== T-box transcription factor TBX20 (Tbx20), Mus musculus [Q9ES03] ==

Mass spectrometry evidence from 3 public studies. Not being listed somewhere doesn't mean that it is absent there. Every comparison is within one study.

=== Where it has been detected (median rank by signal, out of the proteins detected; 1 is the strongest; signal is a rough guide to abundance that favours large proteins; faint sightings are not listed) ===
cardiac outflow tract	no. 3800 of 6200 (1 study)

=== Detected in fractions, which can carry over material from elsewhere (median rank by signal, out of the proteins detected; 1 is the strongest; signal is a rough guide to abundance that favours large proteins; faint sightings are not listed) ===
gonadal white adipocytes, culture medium	no. 730 of 6900 (1 study)

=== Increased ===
heterozygous Chchd10 mutant knock-in vs wild type [heart tissue of mice]: 1.9-fold (n=4)